== Protein abundance in Mediterraneibacter gnavus grown in rich medium (rows 1–295 of 590) ==

Mediterraneibacter gnavus (formerly Ruminococcus gnavus) is a strictly anaerobic gut bacterium of the Lachnospiraceae family. Whole cells were harvested after 24 h of anaerobic growth in Gifu anaerobic medium (GAM), a rich broth, and their proteins were measured with isobaric tags.

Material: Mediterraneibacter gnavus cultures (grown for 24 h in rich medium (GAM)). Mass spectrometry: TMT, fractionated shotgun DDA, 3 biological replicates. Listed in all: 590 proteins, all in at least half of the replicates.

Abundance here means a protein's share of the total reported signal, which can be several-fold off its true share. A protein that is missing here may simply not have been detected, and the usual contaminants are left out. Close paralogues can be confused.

rank,gene,protein_name,amount (%)
1,RUMGNA_03206,Rubredoxin,3.6
2,dnaK,Chaperone protein DnaK,2.9
3,gap,Glyceraldehyde-3-phosphate dehydrogenase,2.8
4,rplO,Large ribosomal subunit protein uL15,2.6
5,ppdK,"Pyruvate, phosphate dikinase",2.2
6,rplJ,Large ribosomal subunit protein uL10,2.2
7,rpmC,Large ribosomal subunit protein uL29,2.2
8,RUMGNA_01066,Periplasmic binding protein domain-containing protein,2
9,RUMGNA_02019,HPr domain-containing protein,2
10,pflB,Formate acetyltransferase,1.9
11,pckA,Phosphoenolpyruvate carboxykinase (ATP),1.7
12,rpsT,Small ribosomal subunit protein bS20,1.7
13,nifJ,Pyruvate:ferredoxin oxidoreductase,1.6
14,rpmD,Large ribosomal subunit protein uL30,1.5
15,groL,Chaperonin GroEL,1.4
16,pgk,Phosphoglycerate kinase,1.3
17,rplF,Large ribosomal subunit protein uL6,1.3
18,rpsL,Small ribosomal subunit protein uS12,1.3
19,RUMGNA_02816,GGGtGRT protein,1.3
20,rpmA,Large ribosomal subunit protein bL27,1.2
21,rpsE,Small ribosomal subunit protein uS5,1.2
22,rplL,Large ribosomal subunit protein bL12,1.2
23,rpsU,Small ribosomal subunit protein bS21,1.1
24,pta,phosphate acetyltransferase,1.1
25,tuf,Elongation factor Tu,1.1
26,RUMGNA_00369,Cold-shock DNA-binding domain protein,1
27,RUMGNA_02651,Aldehyde-alcohol dehydrogenase,0.99
28,rpsQ,Small ribosomal subunit protein uS17,0.97
29,rplD,Large ribosomal subunit protein uL4,0.94
30,rplB,Large ribosomal subunit protein uL2,0.94
31,adh,NADPH-dependent butanol dehydrogenase,0.93
32,fusA,Elongation factor G,0.9
33,rpsI,Small ribosomal subunit protein uS9,0.9
34,rplE,Large ribosomal subunit protein uL5,0.89
35,RUMGNA_03411,F5/8 type C domain protein,0.84
36,pfkA,ATP-dependent 6-phosphofructokinase,0.82
37,rpsP,Small ribosomal subunit protein bS16,0.81
38,rplA,Large ribosomal subunit protein uL1,0.8
39,gltA,"Glutamate synthase (NADPH), homotetrameric",0.77
40,RUMGNA_01814,LPXTG-motif cell wall anchor domain protein,0.77
41,tsf,Elongation factor Ts,0.76
42,RUMGNA_02728,"ABC transporter, solute-binding protein",0.75
43,ackA,Acetate kinase,0.73
44,ftsZ,Cell division protein FtsZ,0.68
45,rplC,Large ribosomal subunit protein uL3,0.67
46,gpmI,"2,3-bisphosphoglycerate-independent phosphoglycerate mutase",0.65
47,RUMGNA_01344,Polya polymerase,0.65
48,hup,DNA-binding protein HU,0.65
49,RUMGNA_01658,DNA-binding protein,0.53
50,rpsH,Small ribosomal subunit protein uS8,0.52
51,rpsF,Small ribosomal subunit protein bS6,0.52
52,rpmJ,Large ribosomal subunit protein bL36,0.52
53,rplR,Large ribosomal subunit protein uL18,0.51
54,rplW,Large ribosomal subunit protein uL23,0.51
55,fba,"Fructose-1,6-bisphosphate aldolase, class II",0.51
56,RUMGNA_00352,Putative ribosomal protein S1,0.51
57,tpiA,Triosephosphate isomerase,0.5
58,rpsJ,Small ribosomal subunit protein uS10,0.5
59,RUMGNA_01064,"ABC transporter, ATP-binding protein",0.49
60,rplM,Large ribosomal subunit protein uL13,0.49
61,RUMGNA_01025,BMC domain protein,0.47
62,spoVG,Putative septation protein SpoVG,0.47
63,rplQ,Large ribosomal subunit protein bL17,0.45
64,rplN,Large ribosomal subunit protein uL14,0.41
65,tig,Trigger factor,0.4
66,RUMGNA_01020,Putative L-ribulose-5-phosphate 4-epimerase,0.39
67,rpsM,Small ribosomal subunit protein uS13,0.38
68,rpsS,Small ribosomal subunit protein uS19,0.38
69,guaB,Inosine-5'-monophosphate dehydrogenase,0.38
70,rpoA,DNA-directed RNA polymerase subunit alpha,0.37
71,RUMGNA_03296,Elongation factor G,0.36
72,rplK,Large ribosomal subunit protein uL11,0.36
73,frr,Ribosome-recycling factor,0.36
74,groS,Co-chaperonin GroES,0.35
75,RUMGNA_00842,Fibronectin type III domain protein,0.35
76,RUMGNA_02547,Basic membrane protein,0.33
77,rpsD,Small ribosomal subunit protein uS4,0.33
78,RUMGNA_03531,N-acetylmuramoyl-L-alanine amidase,0.33
79,RUMGNA_01845,Uncharacterized protein,0.32
80,RUMGNA_01693,Poly(Hydroxyalcanoate) granule associated protein (Phasin),0.31
81,rpoC,DNA-directed RNA polymerase subunit beta',0.31
82,rplT,Large ribosomal subunit protein bL20,0.31
83,rpsR,Small ribosomal subunit protein bS18,0.3
84,RUMGNA_00170,Zinc ribbon domain-containing protein,0.3
85,RUMGNA_00923,Hsp20/alpha crystallin family protein,0.29
86,rplX,Large ribosomal subunit protein uL24,0.29
87,RUMGNA_00341,Carboxyl transferase domain protein,0.29
88,RUMGNA_00173,Hemerythrin HHE cation binding domain protein,0.28
89,RUMGNA_00343,Biotin-requiring enzyme,0.28
90,RUMGNA_01601,"Carbohydrate ABC transporter, carbohydrate-binding protein",0.27
91,rpsO,Small ribosomal subunit protein uS15,0.27
92,RUMGNA_02817,NIF system FeS cluster assembly NifU N-terminal domain-containing protein,0.27
93,trxA,Thioredoxin,0.26
94,RUMGNA_03389,Rubrerythrin,0.26
95,rpsB,Small ribosomal subunit protein uS2,0.26
96,rpsC,Small ribosomal subunit protein uS3,0.26
97,RUMGNA_00345,Conserved carboxylase domain protein,0.25
98,pgi,Glucose-6-phosphate isomerase,0.25
99,rpoB,DNA-directed RNA polymerase subunit beta,0.24
100,rpsG,Small ribosomal subunit protein uS7,0.24
101,rplI,Large ribosomal subunit protein bL9,0.24
102,infB,Translation initiation factor IF-2,0.22
103,rfbB,"dTDP-glucose 4,6-dehydratase",0.21
104,RUMGNA_03158,Hydratase,0.21
105,RUMGNA_00358,SPFH/Band 7/PHB domain protein,0.21
106,rpmF,Large ribosomal subunit protein bL32,0.21
107,nifU,"Fe-S iron-sulfur cluster assembly protein, NifU family",0.2
108,RUMGNA_01027,BMC domain protein,0.19
109,RUMGNA_00561,"Ferredoxin--NADP+ reductase, subunit alpha",0.19
110,RUMGNA_01670,"Alpha-1,4 glucan phosphorylase",0.19
111,RUMGNA_02583,Meso-diaminopimelate D-dehydrogenase,0.19
112,trpF,N-(5'-phosphoribosyl)anthranilate isomerase,0.18
113,RUMGNA_02650,Aminoglycoside phosphotransferase domain-containing protein,0.18
114,rpmH,Large ribosomal subunit protein bL34,0.17
115,RUMGNA_03786,DNA-binding helix-turn-helix protein,0.17
116,nusA,Transcription termination/antitermination protein NusA,0.17
117,eda,2-dehydro-3-deoxy-phosphogluconate aldolase,0.16
118,RUMGNA_01998,"PTS system, glucose-like IIB component",0.16
119,RUMGNA_00287,Glutamate dehydrogenase,0.16
120,RUMGNA_03040,"ABC transporter, ATP-binding protein",0.16
121,nifS,Cysteine desulfurase IscS,0.16
122,RUMGNA_00952,Class II glutamine amidotransferase,0.16
123,fucI,L-fucose isomerase,0.16
124,galE,UDP-glucose 4-epimerase,0.15
125,rny,Ribonuclease Y,0.15
126,atpA,ATP synthase subunit alpha,0.15
127,adk,Adenylate kinase,0.15
128,RUMGNA_00575,Probable transcriptional regulatory protein RUMGNA_00575,0.15
129,RUMGNA_03067,"Phosphoglucomutase/phosphomannomutase, alpha/beta/alpha domain II",0.14
130,purA,Adenylosuccinate synthetase,0.14
131,RUMGNA_03471,"ABC transporter, substrate-binding protein, family 5",0.13
132,RUMGNA_00392,"Malic enzyme, NAD binding domain protein",0.13
133,nagA,N-acetylglucosamine-6-phosphate deacetylase,0.13
134,raiA,Ribosome hibernation promoting factor,0.12
135,RUMGNA_01256,Cytidylate kinase-like family protein,0.12
136,dapA,4-hydroxy-tetrahydrodipicolinate synthase,0.12
137,tyrS,Tyrosine--tRNA ligase,0.12
138,RUMGNA_02585,7beta-hydroxysteroid dehydrogenase,0.12
139,greA,Transcription elongation factor GreA,0.12
140,RUMGNA_01912,Cytidylate kinase-like family protein,0.12
141,tal,Probable transaldolase,0.11
142,aspS,Aspartate--tRNA(Asp/Asn) ligase,0.11
143,secA,Protein translocase subunit SecA,0.11
144,atpD,ATP synthase subunit beta,0.11
145,pnp,Polyribonucleotide nucleotidyltransferase,0.11
146,rplU,Large ribosomal subunit protein bL21,0.11
147,RUMGNA_03435,M18 family aminopeptidase,0.11
148,clpP,ATP-dependent Clp protease proteolytic subunit,0.11
149,lysS,Lysine--tRNA ligase,0.11
150,RUMGNA_03089,Transketolase signature 1 domain-containing protein,0.11
151,RUMGNA_00812,carbamate kinase,0.1
152,rfbA,Glucose-1-phosphate thymidylyltransferase,0.099
153,RUMGNA_02023,DUF1292 domain-containing protein,0.097
154,pdxS,Pyridoxal 5'-phosphate synthase subunit PdxS,0.096
155,RUMGNA_01710,phosphoribosylaminoimidazolesuccinocarboxamide synthase,0.095
156,RUMGNA_01856,Stress responsive A/B barrel domain protein,0.095
157,RUMGNA_03090,Transketolase-like pyrimidine-binding domain-containing protein,0.095
158,glyS,Glycine--tRNA ligase,0.094
159,RUMGNA_03472,"Oligoendopeptidase, M3 family",0.093
160,RUMGNA_02491,Cytidylate kinase-like family protein,0.093
161,prs,Ribose-phosphate diphosphokinase,0.093
162,atpF,ATP synthase subunit b,0.093
163,RUMGNA_01104,Endosialidase,0.092
164,RUMGNA_03782,MFS transporter,0.091
165,rpsK,Small ribosomal subunit protein uS11,0.091
166,rpoD,RNA polymerase sigma factor SigA,0.09
167,RUMGNA_00155,ATPase/histidine kinase/DNA gyrase B/HSP90 domain protein,0.087
168,RUMGNA_01650,3-oxoacyl-[acyl-carrier-protein] reductase,0.087
169,RUMGNA_03312,"Alcohol dehydrogenase, iron-dependent",0.086
170,rplV,Large ribosomal subunit protein uL22,0.086
171,serS,serine--tRNA ligase,0.082
172,glyA,Serine hydroxymethyltransferase,0.081
173,mgsA,Methylglyoxal synthase,0.08
174,RUMGNA_03303,Copper-exporting ATPase,0.08
175,RUMGNA_01023,GroES-like protein,0.079
176,thrS,Threonine--tRNA ligase,0.078
177,deoC,Deoxyribose-phosphate aldolase,0.077
178,deoB,Phosphopentomutase,0.073
179,RUMGNA_02835,Phospho-2-dehydro-3-deoxyheptonate aldolase,0.073
180,RUMGNA_02157,Putative endoribonuclease L-PSP,0.072
181,RUMGNA_01494,LPXTG-motif cell wall anchor domain protein,0.071
182,ptsP,Phosphoenolpyruvate-protein phosphotransferase,0.071
183,RUMGNA_03043,Peptidyl-prolyl cis-trans isomerase,0.071
184,RUMGNA_03291,Twitching motility protein PilT,0.07
185,efp,Elongation factor P,0.07
186,pyrE,Orotate phosphoribosyltransferase,0.07
187,RUMGNA_01928,"RNA-binding protein, YhbY family",0.069
188,sgaB,"Phosphotransferase enzyme II, B component SgaB",0.069
189,RUMGNA_03375,Glucokinase,0.069
190,RUMGNA_01030,Respiratory-chain NADH dehydrogenase 51 Kd subunit,0.068
191,serC,Phosphoserine aminotransferase,0.068
192,glgA,Glycogen synthase,0.067
193,cysK,Cysteine synthase,0.067
194,cysS,Cysteine--tRNA ligase,0.065
195,RUMGNA_01673,Glycosyl hydrolase family 13 catalytic domain-containing protein,0.063
196,RUMGNA_02838,Molybdopterin binding domain protein,0.063
197,RUMGNA_00876,"Membrane protein insertase, YidC/Oxa1 family",0.062
198,RUMGNA_02021,UPF0297 protein RUMGNA_02021,0.062
199,rsfS,Ribosomal silencing factor RsfS,0.062
200,RUMGNA_01729,ABC transporter domain-containing protein,0.061
201,alaS,Alanine--tRNA ligase,0.06
202,RUMGNA_00300,BMC domain protein,0.059
203,ilvC,Ketol-acid reductoisomerase (NADP(+)),0.059
204,rplS,Large ribosomal subunit protein bL19,0.057
205,clpB,Chaperone protein ClpB,0.057
206,rbfA,Ribosome-binding factor A,0.057
207,nusB,Transcription antitermination protein NusB,0.057
208,asnS,Asparagine--tRNA ligase,0.056
209,RUMGNA_03010,Inosine-uridine preferring nucleoside hydrolase,0.055
210,RUMGNA_03446,FAD dependent oxidoreductase,0.055
211,glgC,Glucose-1-phosphate adenylyltransferase,0.055
212,pyrG,CTP synthase,0.053
213,hprK,HPr kinase/phosphorylase,0.053
214,RUMGNA_01586,Toxic anion resistance protein TelA,0.053
215,RUMGNA_00694,3beta-hydroxysteroid dehydrogenase,0.053
216,nagB,Glucosamine-6-phosphate deaminase,0.053
217,RUMGNA_00148,Cell division protein FtsX,0.053
218,der,GTPase Der,0.053
219,RUMGNA_00799,CobW/P47K family protein,0.052
220,RUMGNA_00363,"Phosphocarrier, HPr family",0.05
221,RUMGNA_02181,DNA-binding helix-turn-helix protein,0.049
222,RUMGNA_02545,Purine nucleoside phosphorylase,0.049
223,RUMGNA_03957,SPFH/Band 7/PHB domain protein,0.049
224,RUMGNA_03419,YqeY-like protein,0.048
225,thrC,Threonine synthase,0.048
226,RUMGNA_00583,Isocitrate dehydrogenase,0.048
227,metK,S-adenosylmethionine synthase,0.047
228,asd,Aspartate-semialdehyde dehydrogenase,0.047
229,pdxB,D-3-phosphoglycerate dehydrogenase,0.046
230,hpt,Hypoxanthine phosphoribosyltransferase,0.046
231,RUMGNA_01734,UDP-N-acetylglucosamine pyrophosphorylase,0.045
232,pyrF,Orotidine 5'-phosphate decarboxylase,0.045
233,RUMGNA_03380,DUF1846 domain-containing protein,0.044
234,ilvE,branched-chain-amino-acid transaminase,0.044
235,RUMGNA_02484,ATPase,0.043
236,RUMGNA_01773,O-acetylhomoserine aminocarboxypropyltransferase/cysteine synthase,0.043
237,pyk,Pyruvate kinase,0.042
238,lexA,LexA repressor,0.042
239,glnA,Glutamine synthetase,0.042
240,RUMGNA_03512,Cohesin domain-containing protein,0.042
241,metG,Methionine--tRNA ligase,0.041
242,typA,Large ribosomal subunit assembly factor BipA,0.041
243,nagE,"PTS system, N-acetylglucosamine-specific IIBC component",0.041
244,RUMGNA_01017,Formate C-acetyltransferase,0.041
245,carA,Carbamoyl-phosphate synthase small chain,0.04
246,RUMGNA_01050,"Kinase, PfkB family",0.04
247,dut,dUTP diphosphatase,0.04
248,leuD,3-isopropylmalate dehydratase small subunit,0.039
249,neuC,"UDP-N-acetyl-D-glucosamine 2-epimerase, UDP-hydrolysing",0.039
250,modA,"Molybdate ABC transporter, periplasmic molybdate-binding protein",0.039
251,RUMGNA_01711,phosphoribosylaminoimidazolesuccinocarboxamide synthase,0.038
252,RUMGNA_00516,UPF0210 protein RUMGNA_00516,0.038
253,RUMGNA_01071,D-ribose pyranase,0.038
254,RUMGNA_01189,Dehydratase small subunit,0.037
255,rfbD,dTDP-4-dehydrorhamnose reductase,0.037
256,rpoZ,DNA-directed RNA polymerase subunit omega,0.036
257,RUMGNA_03142,ATPase BadF/BadG/BcrA/BcrD type domain-containing protein,0.036
258,trxB,Thioredoxin reductase,0.035
259,RUMGNA_03683,Xanthine dehydrogenase subunit XdhB,0.035
260,ftsE,Cell division ATP-binding protein FtsE,0.034
261,rho,Transcription termination factor Rho,0.034
262,pheT,Phenylalanine--tRNA ligase beta subunit,0.034
263,khpA,RNA-binding protein KhpA,0.033
264,RUMGNA_03680,HTH dtxR-type domain-containing protein,0.033
265,pyrC,Dihydroorotase,0.033
266,RUMGNA_01651,3-oxoacyl-[acyl-carrier-protein] synthase 2,0.033
267,ileS,Isoleucine--tRNA ligase,0.032
268,RUMGNA_00284,4Fe-4S binding domain protein,0.031
269,fhs,Formate--tetrahydrofolate ligase,0.031
270,dapL,LL-diaminopimelate aminotransferase,0.031
271,RUMGNA_01679,MBL fold metallo-hydrolase,0.031
272,RUMGNA_03147,Diamine acetyltransferase 2 family protein,0.031
273,ilvD,Dihydroxy-acid dehydratase,0.031
274,RUMGNA_03167,TSCPD domain-containing protein,0.03
275,gpsA,Glycerol-3-phosphate dehydrogenase,0.03
276,rfbC,"dTDP-4-dehydrorhamnose 3,5-epimerase",0.029
277,trpS,tryptophan--tRNA ligase,0.029
278,RUMGNA_02933,LPXTG-motif cell wall anchor domain protein,0.029
279,RUMGNA_02125,Putative lactoylglutathione lyase,0.029
280,RUMGNA_00365,"Transcriptional regulator, Rrf2 family",0.029
281,RUMGNA_01029,Ethanolamine utilization protein EutN/carboxysome structural protein Ccml,0.029
282,RUMGNA_01255,Metallo-beta-lactamase domain protein,0.028
283,ftsH,ATP-dependent zinc metalloprotease FtsH,0.028
284,infA,Translation initiation factor IF-1,0.028
285,RUMGNA_03684,Xanthine dehydrogenase subunit XdhA,0.028
286,carB,Carbamoyl-phosphate synthase large chain,0.027
287,RUMGNA_03192,Pyridine nucleotide-disulfide oxidoreductase,0.027
288,guaA,GMP synthase [glutamine-hydrolyzing],0.027
289,RUMGNA_00403,S1 RNA binding domain protein,0.027
290,malA,4-alpha-glucanotransferase,0.027
291,atpB,V-type ATP synthase beta chain,0.026
292,RUMGNA_03811,Orotate phosphoribosyltransferase,0.026
293,RUMGNA_01879,Periplasmic binding protein,0.025
294,RUMGNA_01525,Putative asparagine synthase (Glutamine-hydrolyzing),0.025
295,RUMGNA_00634,SEC-C domain-containing protein,0.025

Ribosomal proteins, chaperones (DnaK, GroEL) and glycolytic enzymes such as glyceraldehyde-3-phosphate dehydrogenase, phosphoglycerate kinase and phosphofructokinase rank high. Pyruvate:ferredoxin oxidoreductase, formate acetyltransferase, phosphate acetyltransferase and acetate kinase are also prominent, which fits a fermentative anaerobe that makes acetate from pyruvate.